# Protein content of human KGN granulosa tumor cells under ethanol vehicle control (rows 1–240 of 4084)

KGN is a human cell line derived from an ovarian granulosa cell tumor. It is used as a model for granulosa cells, which surround the oocyte in growing follicles and produce steroid hormones in response to gonadotropins. These whole-cell samples were ethanol-treated controls for 24 h, the solvent used for forskolin in the matching experiment.

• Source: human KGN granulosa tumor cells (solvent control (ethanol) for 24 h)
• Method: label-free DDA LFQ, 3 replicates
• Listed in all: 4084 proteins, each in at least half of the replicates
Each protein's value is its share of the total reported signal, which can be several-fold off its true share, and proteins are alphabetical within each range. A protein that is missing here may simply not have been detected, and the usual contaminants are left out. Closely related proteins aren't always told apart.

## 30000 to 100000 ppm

| gene name | protein name |
| --- | --- |
| MYH9 | Myosin-9 |

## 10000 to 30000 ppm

| gene | name |
| --- | --- |
| ACTG1 | Actin, cytoplasmic 2 |
| ACTN4 | Alpha-actinin-4 |
| ANXA2/ANXA2P2 | Annexin A2 |
| FLNA | Filamin-A |
| GAPDH | Glyceraldehyde-3-phosphate dehydrogenase |
| LMNA | Prelamin-A/C |
| PKM | Pyruvate kinase PKM |
| PLEC | Plectin |
| VIM | Vimentin |

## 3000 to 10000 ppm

| gene | description |
| --- | --- |
| ACTN1 | Alpha-actinin-1 |
| AHNAK | Neuroblast differentiation-associated protein AHNAK |
| ALDOA | Fructose-bisphosphate aldolase A |
| ANXA1 | Annexin A1 |
| ANXA5 | Annexin A5 |
| ANXA6 | Annexin A6 |
| CALD1 | Caldesmon |
| CALR | Calreticulin |
| CFL1 | Cofilin-1 |
| CLTC | Clathrin heavy chain 1 |
| DPYSL3 | Dihydropyrimidinase-related protein 3 |
| EEF1A1/EEF1A1P5 | Elongation factor 1-alpha 1 |
| EEF2 | Elongation factor 2 |
| ENO1 | Alpha-enolase |
| FLNB | Filamin-B |
| H2AC14/H2AC12/H2AC11/… | Histone H2A type 1-J |
| H2BC21/H2BC3/H2BC17/… | Histone H2B type 2-E |
| H4C1 | Histone H4 |
| HNRNPA2B1 | Heterogeneous nuclear ribonucleoproteins A2/B1 |
| HSP90AB1 | Heat shock protein HSP 90-beta |
| HSP90B1 | Endoplasmin |
| HSPA5 | Endoplasmic reticulum chaperone BiP |
| HSPA8 | Heat shock cognate 71 kDa protein |
| IQGAP1 | Ras GTPase-activating-like protein IQGAP1 |
| LDHA | L-lactate dehydrogenase A chain |
| MSN | Moesin |
| MYL6 | Myosin light polypeptide 6 |
| P4HB | Protein disulfide-isomerase |
| PDIA3 | Protein disulfide-isomerase A3 |
| PFN1 | Profilin-1 |
| PLS3 | Plastin-3 |
| PPIA | Peptidyl-prolyl cis-trans isomerase A |
| PRDX1 | Peroxiredoxin-1 |
| SERPINH1 | Serpin H1 |
| TLN1 | Talin-1 |
| TPI1 | Triosephosphate isomerase |
| TPM3 | Epididymis luminal protein 189 |
| TUBA1B | Tubulin alpha-1B chain |
| TUBB4B | Tubulin beta-4B chain |
| VCL | Vinculin |
| YWHAE | 14-3-3 protein epsilon |

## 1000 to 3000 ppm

| gene | protein |
| --- | --- |
| ACLY | ATP-citrate synthase |
| ARHGDIA | Rho GDP-dissociation inhibitor 1 |
| ATP5F1A | ATP synthase F(1) complex subunit alpha, mitochondrial |
| ATP5F1B | ATP synthase F(1) complex subunit beta, mitochondrial |
| B2M | Beta-2-microglobulin |
| CALM3/CALM2/CALM1 | Calmodulin-3 |
| CALU | Calumenin |
| CANX | Calnexin |
| CAP1 | Adenylyl cyclase-associated protein 1 |
| CCT8 | T-complex protein 1 subunit theta |
| CD44 | CD44 antigen |
| CKAP4 | Cytoskeleton-associated protein 4 |
| CNN3 | Calponin-3 |
| COTL1 | Coactosin-like protein |
| CTSD | Cathepsin D |
| DPYSL2 | Dihydropyrimidinase-related protein 2 |
| DYNC1H1 | Cytoplasmic dynein 1 heavy chain 1 |
| EEF1G | Elongation factor 1-gamma |
| EIF4A1 | Eukaryotic initiation factor 4A-I |
| EIF5A/EIF5AL1/EIF5A2 | Eukaryotic translation initiation factor 5A-1 |
| EZR | Ezrin |
| FASN | Fatty acid synthase |
| FLNC | Filamin-C |
| FN1 | Fibronectin |
| FSCN1 | Fascin |
| G6PD | Glucose-6-phosphate 1-dehydrogenase |
| GANAB | Neutral alpha-glucosidase AB |
| GDI2 | Rab GDP dissociation inhibitor beta |
| GNB1 | Guanine nucleotide-binding protein G(I)/G(S)/G(T) subunit beta-1 |
| GPI | Glucose-6-phosphate isomerase |
| GSTP1 | Glutathione S-transferase P |
| H1-4 | Histone H1.4 |
| H3C15 | Histone H3.2 |
| HLA-A | HLA class I histocompatibility antigen, A alpha chain |
| HNRNPA1/HNRNPA1L3 | Heterogeneous nuclear ribonucleoprotein A1 |
| HNRNPD | Heterogeneous nuclear ribonucleoprotein D0 |
| HNRNPH1 | Heterogeneous nuclear ribonucleoprotein H |
| HNRNPK | Heterogeneous nuclear ribonucleoprotein K |
| HNRNPM | Heterogeneous nuclear ribonucleoprotein M |
| HNRNPU | Heterogeneous nuclear ribonucleoprotein U |
| HSP90AA1 | Heat shock protein HSP 90-alpha |
| HSPA9 | Stress-70 protein, mitochondrial |
| HSPB1 | Heat shock protein beta-1 |
| HSPD1 | 60 kDa heat shock protein, mitochondrial |
| ILF3 | Interleukin enhancer-binding factor 3 |
| IPO5 | Importin-5 |
| ITGB1 | Integrin beta-1 |
| KPNB1 | Importin subunit beta-1 |
| KTN1 | Kinectin |
| LAMC1 | Laminin subunit gamma-1 |
| LDHB | L-lactate dehydrogenase B chain |
| LGALS1 | Galectin-1 |
| LMNB1 | Lamin-B1 |
| MAP4 | Microtubule-associated protein |
| MDH2 | Malate dehydrogenase, mitochondrial |
| MVP | Major vault protein |
| MYL12A/MYL12B | Myosin regulatory light chain 12A |
| MYOF | Myoferlin |
| NCL | Nucleolin |
| NME2 | Nucleoside diphosphate kinase B |
| NPM1 | Nucleophosmin |
| PALLD | Palladin |
| PDIA4 | Protein disulfide-isomerase A4 |
| PDIA6 | Protein disulfide-isomerase A6 |
| PDLIM5 | PDZ and LIM domain protein 5 |
| PFKP | ATP-dependent 6-phosphofructokinase, platelet type |
| PGAM1 | Phosphoglycerate mutase 1 |
| PGK1 | Phosphoglycerate kinase 1 |
| PGM1 | Phosphoglucomutase-1 |
| PPIB | Peptidyl-prolyl cis-trans isomerase B |
| PRDX2 | Peroxiredoxin-2 |
| PRDX4 | Peroxiredoxin-4 |
| PRDX6 | Peroxiredoxin-6 |
| PRKCSH | Glucosidase 2 subunit beta |
| PRKDC | DNA-dependent protein kinase catalytic subunit |
| PSME1 | Proteasome activator complex subunit 1 |
| PTBP1 | Polypyrimidine tract-binding protein 1 |
| RACK1 | Small ribosomal subunit protein RACK1 |
| RCN1 | Reticulocalbin-1 |
| RPL3 | Large ribosomal subunit protein uL3 |
| RPL4 | Large ribosomal subunit protein uL4 |
| RPL6 | Large ribosomal subunit protein eL6 |
| RPN1 | Dolichyl-diphosphooligosaccharide--protein glycosyltransferase subunit 1 |
| RPS2 | Small ribosomal subunit protein uS5 |
| RPS27A/UBA52 | Ubiquitin-ribosomal protein eS31 fusion protein |
| RPS3 | Small ribosomal subunit protein uS3 |
| RPS3A | Small ribosomal subunit protein eS1 |
| RPS4X | Small ribosomal subunit protein eS4, X isoform |
| RRBP1 | Ribosome-binding protein 1 |
| S100A6 | Protein S100-A6 |
| SLC25A5 | ADP/ATP translocase 2 |
| SND1 | Staphylococcal nuclease domain-containing protein 1 |
| SOD1 | Superoxide dismutase [Cu-Zn] |
| SPTAN1 | Spectrin alpha chain, non-erythrocytic 1 |
| SPTBN1 | Spectrin beta chain, non-erythrocytic 1 |
| SYNCRIP | Heterogeneous nuclear ribonucleoprotein Q |
| TAGLN | Transgelin |
| TAGLN2 | Transgelin-2 |
| THBS1 | Thrombospondin-1 |
| TKT | Transketolase |
| TMSB10 | Thymosin beta-10 |
| TMSB4X | Thymosin beta-4 |
| TPM1 | Tropomyosin 1 (Alpha), isoform CRA_f |
| TPM4 | Tropomyosin alpha-4 chain |
| TUBB | Tubulin beta chain |
| TXN | Thioredoxin |
| TXNDC5 | Thioredoxin domain-containing protein 5 |
| TXNRD1 | Thioredoxin reductase 1, cytoplasmic |
| UBA1 | Ubiquitin-like modifier-activating enzyme 1 |
| UCHL1 | Ubiquitin carboxyl-terminal hydrolase isozyme L1 |
| VCP | Transitional endoplasmic reticulum ATPase |
| WDR1 | WD repeat-containing protein 1 |
| YWHAQ | 14-3-3 protein theta |
| YWHAZ | 14-3-3 protein zeta/delta |
| ZYX | Zyxin |

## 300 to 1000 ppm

| symbol | protein name |
| --- | --- |
| ACTR3 | Actin-related protein 3 |
| AKR1B1 | Aldo-keto reductase family 1 member B1 |
| ALDH1B1 | Aldehyde dehydrogenase X, mitochondrial |
| ARHGAP1 | Rho GTPase-activating protein 1 |
| CAND1 | Cullin-associated NEDD8-dissociated protein 1 |
| CAPN2 | Calpain-2 catalytic subunit |
| CCT3 | T-complex protein 1 subunit gamma |
| CCT4 | T-complex protein 1 subunit delta |
| CCT5 | T-complex protein 1 subunit epsilon |
| CCT6A | T-complex protein 1 subunit zeta |
| CKAP5 | Cytoskeleton-associated protein 5 |
| CLIC1 | Chloride intracellular channel protein 1 |
| CNN2 | Calponin-2 |
| COL1A1 | Collagen alpha-1(I) chain |
| COPA | Coatomer subunit alpha |
| CORO1C | Coronin-1C |
| CSRP1 | Cysteine and glycine-rich protein 1 |
| CTTN | Src substrate cortactin |
| DHX9 | ATP-dependent RNA helicase A |
| ECE1 | Endothelin-converting enzyme 1 |
| EDIL3 | EGF-like repeat and discoidin I-like domain-containing protein 3 |
| EEF1D | Elongation factor 1-delta |
| EHD2 | EH domain-containing protein 2 |
| GBE1 | 1,4-alpha-glucan-branching enzyme |
| GNAI2 | Guanine nucleotide-binding protein G(i) subunit alpha-2 |
| HDLBP | Vigilin |
| HMGB1/HMGB1P1 | High mobility group protein B1 |
| HNRNPA3 | Heterogeneous nuclear ribonucleoprotein A3 |
| HNRNPC | Heterogeneous nuclear ribonucleoproteins C1/C2 |
| HNRNPL | Heterogeneous nuclear ribonucleoprotein L |
| HPCAL1/HPCA | Hippocalcin-like protein 1 |
| HSPA1B/HSPA1A | Heat shock 70 kDa protein 1B |
| HSPA4 | Heat shock 70 kDa protein 4 |
| HYOU1 | Hypoxia up-regulated protein 1 |
| KRT18 | Keratin, type I cytoskeletal 18 |
| LASP1 | LIM and SH3 domain protein 1 |
| LRPPRC | Leucine-rich PPR motif-containing protein, mitochondrial |
| LRRC59 | Leucine-rich repeat-containing protein 59 |
| MARCKS | Myristoylated alanine-rich C-kinase substrate |
| MATR3 | Matrin-3 |
| MYO1C | Unconventional myosin-Ic |
| PABPC1/PABPC3 | Polyadenylate-binding protein 1 |
| PARK7 | Parkinson disease protein 7 |
| PCBP1 | Poly(rC)-binding protein 1 |
| PDLIM1 | PDZ and LIM domain protein 1 |
| PEBP1 | Phosphatidylethanolamine-binding protein 1 |
| PGD | 6-phosphogluconate dehydrogenase, decarboxylating |
| PLIN3 | Perilipin-3 |
| PPP2R1A | Serine/threonine-protein phosphatase 2A 65 kDa regulatory subunit A alpha isoform |
| RAN | GTP-binding nuclear protein Ran |
| RNH1 | Ribonuclease inhibitor |
| RPL10A | Large ribosomal subunit protein uL1 |
| RPL12 | Large ribosomal subunit protein uL11 |
| RPL7 | Large ribosomal subunit protein uL30 |
| RPL7A | Large ribosomal subunit protein eL8 |
| RPLP0/RPLP0P6 | Large ribosomal subunit protein uL10 |
| RPLP2 | Large ribosomal subunit protein P2 |
| RPS16 | Small ribosomal subunit protein uS9 |
| RPS7 | Small ribosomal subunit protein eS7 |
| RPS8 | Small ribosomal subunit protein eS8 |
| RPS9 | Small ribosomal subunit protein uS4 |
| RPSA | Small ribosomal subunit protein uS2 |
| SEPTIN2 | Septin-2 |
| SEPTIN7 | Septin-7 |
| SEPTIN9 | Septin-9 |
| SET/SETSIP | Protein SET |
| SFPQ | Splicing factor, proline- and glutamine-rich |
| STIP1 | Stress-induced-phosphoprotein 1 |
| TALDO1 | Transaldolase |
| TCP1 | T-complex protein 1 subunit alpha |
| TUFM | Elongation factor Tu, mitochondrial |
| UGDH | UDP-glucose 6-dehydrogenase |
| YWHAB | 14-3-3 protein beta/alpha |
| YWHAG | 14-3-3 protein gamma |

Cytoskeletal proteins lead the list, notably non-muscle myosin-9, vimentin, cytoplasmic actin, filamin-A and plectin, as expected for an adherent, mesenchymal-like tumor line. Glycolytic enzymes (GAPDH, pyruvate kinase, enolase, LDHA), ER chaperones and annexins are also highly ranked.